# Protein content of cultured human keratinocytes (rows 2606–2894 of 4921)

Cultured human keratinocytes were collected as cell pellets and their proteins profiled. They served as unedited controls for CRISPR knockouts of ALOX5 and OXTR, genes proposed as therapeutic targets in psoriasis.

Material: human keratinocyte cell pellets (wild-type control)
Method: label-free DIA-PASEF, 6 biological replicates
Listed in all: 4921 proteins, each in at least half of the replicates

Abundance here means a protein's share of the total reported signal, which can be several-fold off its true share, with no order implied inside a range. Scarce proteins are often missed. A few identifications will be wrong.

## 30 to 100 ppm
Gene name	Name
AARSD1	Alanyl-tRNA editing protein Aarsd1
ABCC1	Multidrug resistance-associated protein 1
ABCF3	ATP-binding cassette sub-family F member 3
ACOX1	Peroxisomal acyl-coenzyme A oxidase 1
AFG2A	ATPase family gene 2 protein homolog A
AGO2	Protein argonaute-2
AGPAT5	1-acyl-sn-glycerol-3-phosphate acyltransferase epsilon
ANAPC4	Anaphase-promoting complex subunit 4
ANAPC7	Anaphase-promoting complex subunit 7
ANKFY1	Rabankyrin-5
ANP32E	Acidic leucine-rich nuclear phosphoprotein 32 family member E
AP2A2	AP-2 complex subunit alpha-2
ARF6	ADP-ribosylation factor 6
ARIH1	E3 ubiquitin-protein ligase ARIH1
ARL2	ADP-ribosylation factor-like protein 2
ARMC6	Armadillo repeat-containing protein 6
ARPC1A	Actin-related protein 2/3 complex subunit 1A
ATAD1	Outer mitochondrial transmembrane helix translocase
ATG7	Ubiquitin-like modifier-activating enzyme ATG7
ATP6AP2	Renin receptor
AUP1	Lipid droplet-regulating VLDL assembly factor AUP1
BCAR3	Breast cancer anti-estrogen resistance protein 3
BCAT2	Branched-chain-amino-acid aminotransferase, mitochondrial
BROX	BRO1 domain-containing protein BROX
C1GALT1	Glycoprotein-N-acetylgalactosamine 3-beta-galactosyltransferase 1
CARMIL1	F-actin-uncapping protein LRRC16A
CBS	Cystathionine beta-synthase
CBX1	Chromobox protein homolog 1
CCDC25	Coiled-coil domain-containing protein 25
CCDC93	Coiled-coil domain-containing protein 93
CCZ1B/CCZ1	Vacuolar fusion protein CCZ1 homolog B
CD2BP2	CD2 antigen cytoplasmic tail-binding protein 2
CDK2	Cyclin-dependent kinase 2
CEBPZ	CCAAT/enhancer-binding protein zeta
CHMP4A	Charged multivesicular body protein 4a
CHMP5	Charged multivesicular body protein 5
CHURC1	Protein Churchill
CIRBP	Cold-inducible RNA-binding protein
CKB	Creatine kinase B-type
CLASP2	CLIP-associating protein 2
COG1	Conserved oligomeric Golgi complex subunit 1
COL4A2	Collagen alpha-2(IV) chain
COMMD10	COMM domain-containing protein 10
CRYGC	Gamma-crystallin C
CSTF1	Cleavage stimulation factor subunit 1
CUL3	Cullin-3
CXADR	Coxsackievirus and adenovirus receptor
CYP20A1	Cytochrome P450 20A1
CYP2S1	Cytochrome P450 2S1
CYTH3	Cytohesin-3
DCAF7	DDB1- and CUL4-associated factor 7
DDAH1	N(G),N(G)-dimethylarginine dimethylaminohydrolase 1
DDRGK1	DDRGK domain-containing protein 1
DDX24	ATP-dependent RNA helicase DDX24
DENND10	DENN domain-containing protein 10
DENR	Density-regulated protein
DHFR	Dihydrofolate reductase
DHX29	ATP-dependent RNA helicase DHX29
DIDO1	Death-inducer obliterator 1
DNAAF5	Dynein axonemal assembly factor 5
DOCK7	Dedicator of cytokinesis protein 7
DPP7	Dipeptidyl peptidase 2
DRG2	Developmentally-regulated GTP-binding protein 2
DUSP12	Dual specificity protein phosphatase 12
DUSP23	Dual specificity protein phosphatase 23
DYNLRB1	Dynein light chain roadblock-type 1
DYSF	Dysferlin
EDC4	Enhancer of mRNA-decapping protein 4
EIF2AK4	eIF-2-alpha kinase GCN2
EIF2B1	Translation initiation factor eIF2B subunit alpha
EIF2B2	Translation initiation factor eIF2B subunit beta
EIF4A2	Eukaryotic initiation factor 4A-II
ELP3	Elongator complex protein 3
EMC10	ER membrane protein complex subunit 10
EP400	E1A-binding protein p400
EPN1	Epsin-1
ERCC2	General transcription and DNA repair factor IIH helicase subunit XPD
ERGIC2	Endoplasmic reticulum-Golgi intermediate compartment protein 2
ETFDH	Electron transfer flavoprotein-ubiquinone oxidoreductase, mitochondrial
EXOC8	Exocyst complex component 8
EXOSC10	Exosome complex component 10
EXOSC3	Exosome complex component RRP40
EXOSC4	Exosome complex component RRP41
FADD	FAS-associated death domain protein
FAM136A	Protein FAM136A
FDX1	Adrenodoxin, mitochondrial
GALK2	N-acetylgalactosamine kinase
GGH	Gamma-glutamyl hydrolase
GNL1	Guanine nucleotide-binding protein-like 1
GOLGA5	Golgin subfamily A member 5
GOSR2	Golgi SNAP receptor complex member 2
GPAA1	GPI-anchor transamidase component GPAA1
GPNMB	Transmembrane glycoprotein NMB
GSTM1	Glutathione S-transferase Mu 1
GSTZ1	Maleylacetoacetate isomerase
HIF1AN	Hypoxia-inducible factor 1-alpha inhibitor
HMGA1	High mobility group protein HMG-I/HMG-Y
HMGCL	Hydroxymethylglutaryl-CoA lyase, mitochondrial
HNRNPLL	Heterogeneous nuclear ribonucleoprotein L-like
HSPBP1	Hsp70-binding protein 1
HSPG2	Basement membrane-specific heparan sulfate proteoglycan core protein
HTATIP2	Protein HTATIP2
HTATSF1	17S U2 SnRNP complex component HTATSF1
IK	Protein Red
IKBKB	Inhibitor of nuclear factor kappa-B kinase subunit beta
IL6ST	Interleukin-6 receptor subunit beta
IMUP	Immortalization up-regulated protein
INTS13	Integrator complex subunit 13
ITFG1	T-cell immunomodulatory protein
ITPK1	Inositol-tetrakisphosphate 1-kinase
JAK1	Tyrosine-protein kinase JAK1
KIDINS220	Kinase D-interacting substrate of 220 kDa
KYNU	Kynureninase
LACTB2	Endoribonuclease LACTB2
LAPTM4A	Lysosomal-associated transmembrane protein 4A
LIG3	DNA ligase 3
LLPH	Protein LLP homolog
LMF2	Lipase maturation factor 2
LNPK	Endoplasmic reticulum junction formation protein lunapark
LPCAT1	Lysophosphatidylcholine acyltransferase 1
LRRC57	Leucine-rich repeat-containing protein 57
LSR	Lipolysis-stimulated lipoprotein receptor
LYAR	Cell growth-regulating nucleolar protein
LZIC	Protein LZIC
MAD1L1	Mitotic spindle assembly checkpoint protein MAD1
MAN1A2	Mannosyl-oligosaccharide 1,2-alpha-mannosidase IB
MAP2K3	Dual specificity mitogen-activated protein kinase kinase 3
MARCHF5	E3 ubiquitin-protein ligase MARCHF5
MB21D2	Nucleotidyltransferase MB21D2
MCAM	Cell surface glycoprotein MUC18
MCCC1	Methylcrotonoyl-CoA carboxylase subunit alpha, mitochondrial
MED18	Mediator of RNA polymerase II transcription subunit 18
METTL1	tRNA (guanine-N(7)-)-methyltransferase
MFN2	Mitofusin-2
MICAL3	[F-actin]-monooxygenase MICAL3
MIPEP	Mitochondrial intermediate peptidase
MIX23	Protein MIX23
MLF2	Myeloid leukemia factor 2
MRPL11	Large ribosomal subunit protein uL11m
MRPL2	Large ribosomal subunit protein uL2m
MRPL24	Large ribosomal subunit protein uL24m
MRPL44	Large ribosomal subunit protein mL44
MRPL45	Large ribosomal subunit protein mL45
MRPL49	Large ribosomal subunit protein mL49
MRPL9	Large ribosomal subunit protein bL9m
MRPS25	Small ribosomal subunit protein mS25
MRPS9	Small ribosomal subunit protein uS9m
MTMR6	Phosphatidylinositol-3,5-bisphosphate 3-phosphatase MTMR6
MTR	Methionine synthase
MTX2	Metaxin-2
MYD88	Myeloid differentiation primary response protein MyD88
MYL1	Myosin light chain 1/3, skeletal muscle isoform
NAGA	Alpha-N-acetylgalactosaminidase
NARS2	Asparaginyl-tRNA synthetase
NCBP1	Nuclear cap-binding protein subunit 1
NDUFA2	NADH dehydrogenase [ubiquinone] 1 alpha subcomplex subunit 2
NDUFA6	NADH dehydrogenase [ubiquinone] 1 alpha subcomplex subunit 6
NDUFB5	NADH dehydrogenase [ubiquinone] 1 beta subcomplex subunit 5, mitochondrial
NEDD4	E3 ubiquitin-protein ligase NEDD4
NEFL	Neurofilament light polypeptide
NEK9	Serine/threonine-protein kinase Nek9
NOP10	H/ACA ribonucleoprotein complex subunit 3
NOP14	Nucleolar protein 14
NOP53	Ribosome biogenesis protein NOP53
NOTCH1	Neurogenic locus notch homolog protein 1
NT5C2	Cytosolic purine 5'-nucleotidase
NT5DC2	5'-nucleotidase domain-containing protein 2
NUDCD2	NudC domain-containing protein 2
NUDT1	Oxidized purine nucleoside triphosphate hydrolase
NUP153	Nuclear pore complex protein Nup153
NUP160	Nuclear pore complex protein Nup160
OSGEP	tRNA N6-adenosine threonylcarbamoyltransferase
OTUD6B	Deubiquitinase OTUD6B
PARN	Poly(A)-specific ribonuclease PARN
PARP14	Protein mono-ADP-ribosyltransferase PARP14
PDLIM2	PDZ and LIM domain protein 2
PDS5A	Sister chromatid cohesion protein PDS5 homolog A
PEF1	Peflin
PELO	Protein pelota homolog
PELP1	Proline-, glutamic acid- and leucine-rich protein 1
PLCG1	1-phosphatidylinositol 4,5-bisphosphate phosphodiesterase gamma-1
PLEKHA1	Pleckstrin homology domain-containing family A member 1
PLIN2	Perilipin-2
PLS1	Plastin-1
PMM1	Phosphomannomutase 1
PPFIA1	Liprin-alpha-1
PPM1A	Protein phosphatase 1A
PPP1CC	Serine/threonine-protein phosphatase PP1-gamma catalytic subunit
PPP1R14B	Protein phosphatase 1 regulatory subunit 14B
PPP6C	Serine/threonine-protein phosphatase 6 catalytic subunit
PRKAB2	5'-AMP-activated protein kinase subunit beta-2
PRRC2C	Protein PRRC2C
PTPN6	Tyrosine-protein phosphatase non-receptor type 6
PTPRE	Receptor-type tyrosine-protein phosphatase epsilon
PWP1	Periodic tryptophan protein 1 homolog
Q6ZSR9	Uncharacterized protein FLJ45252
QNG1	Queuosine 5'-phosphate N-glycosylase/hydrolase
QPRT	Nicotinate-nucleotide pyrophosphorylase [carboxylating]
RAB12	Ras-related protein Rab-12
RAB4A	Ras-related protein Rab-4A
RABAC1	Prenylated Rab acceptor protein 1
RABIF	Guanine nucleotide exchange factor MSS4
RANBP9	Ran-binding protein 9
RBM10	RNA-binding protein 10
RBM8A	RNA-binding protein 8A
RBP1	Retinol-binding protein 1
RDH14	Retinol dehydrogenase 14
RECQL	ATP-dependent DNA helicase Q1
RFC4	Replication factor C subunit 4
RMDN1	Regulator of microtubule dynamics protein 1
RPA3	Replication protein A 14 kDa subunit
RPL22L1	Ribosomal protein eL22-like
RTF1	RNA polymerase-associated protein RTF1 homolog
RWDD1	RWD domain-containing protein 1
SAE1	SUMO-activating enzyme subunit 1
SAMD9	Sterile alpha motif domain-containing protein 9
SAP18	Histone deacetylase complex subunit SAP18
SART3	Spliceosome associated factor 3, U4/U6 recycling protein
SCRN2	Secernin-2
SCYL2	SCY1-like protein 2
SDF2L1	Stromal cell-derived factor 2-like protein 1
SDF4	45 kDa calcium-binding protein
SDR16C5	Epidermal retinol dehydrogenase 2
SEC24A	Protein transport protein Sec24A
SEC24B	Protein transport protein Sec24B
SEPHS1	Selenide, water dikinase 1
SGTB	Small glutamine-rich tetratricopeptide repeat-containing protein beta
SIGMAR1	Sigma non-opioid intracellular receptor 1
SIRT2	NAD-dependent protein deacetylase sirtuin-2
SLC20A2	Sodium-dependent phosphate transporter 2
SLC25A10	Mitochondrial dicarboxylate carrier
SLC25A11	Mitochondrial 2-oxoglutarate/malate carrier protein
SLC25A12	Electrogenic aspartate/glutamate antiporter SLC25A12, mitochondrial
SLC27A1	Long-chain fatty acid transport protein 1
SLC7A1	High affinity cationic amino acid transporter 1
SLC7A11	Cystine/glutamate transporter
SLMAP	Sarcolemmal membrane-associated protein
SMARCB1	SWI/SNF-related matrix-associated actin-dependent regulator of chromatin subfamily B member 1
SMARCE1	SWI/SNF-related matrix-associated actin-dependent regulator of chromatin subfamily E member 1
SNF8	Vacuolar-sorting protein SNF8
SNX17	Sorting nexin-17
SPARC	SPARC
SPECC1	Cytospin-B
SPTLC2	Serine palmitoyltransferase 2
SRRM2	Serine/arginine repetitive matrix protein 2
SSH3	Protein phosphatase Slingshot homolog 3
STAT2	Signal transducer and activator of transcription 2
STK25	Serine/threonine-protein kinase 25
STK38	Serine/threonine-protein kinase 38
SYNJ2BP	Synaptojanin-2-binding protein
TARS2	Threonine--tRNA ligase, mitochondrial
TATDN1	Deoxyribonuclease TATDN1
TBL2	Transducin beta-like protein 2
TFB1M	Dimethyladenosine transferase 1, mitochondrial
TFCP2	Alpha-globin transcription factor CP2
THOC1	THO complex subunit 1
THOC3	THO complex subunit 3
TMED4	Transmembrane emp24 domain-containing protein 4
TP53BP1	TP53-binding protein 1
TRADD	Tumor necrosis factor receptor type 1-associated DEATH domain protein
TRAPPC4	Trafficking protein particle complex subunit 4
TRIM26	Tripartite motif-containing protein 26
TRMT2A	tRNA (uracil-5-)-methyltransferase homolog A
TRPM4	Transient receptor potential cation channel subfamily M member 4
TSNAX	Translin-associated protein X
TXN2	Thioredoxin, mitochondrial
UBAP2L	Ubiquitin-associated protein 2-like
UGCG	Ceramide glucosyltransferase
URI1	Unconventional prefoldin RPB5 interactor 1
USP47	Ubiquitin carboxyl-terminal hydrolase 47
UTP18	U3 small nucleolar RNA-associated protein 18 homolog
VCPIP1	Deubiquitinating protein VCPIP1
VPS11	Vacuolar protein sorting-associated protein 11 homolog
VPS13C	Intermembrane lipid transfer protein VPS13C
VPS25	Vacuolar protein-sorting-associated protein 25
VPS33B	Vacuolar protein sorting-associated protein 33B
VWA8	von Willebrand factor A domain-containing protein 8
WASHC3	WASH complex subunit 3
WDR11	WD repeat-containing protein 11
WDR5	WD repeat-containing protein 5
WDR55	WD repeat-containing protein 55
WDR70	WD repeat-containing protein 70
WDR74	WD repeat-containing protein 74
XPOT	Exportin-T
YIPF4	Protein YIPF4
YRDC	Threonylcarbamoyl-AMP synthase
YTHDC2	3'-5' RNA helicase YTHDC2
ZC3H14	Zinc finger CCCH domain-containing protein 14
ZNF808/ZNF578	Zinc finger protein 808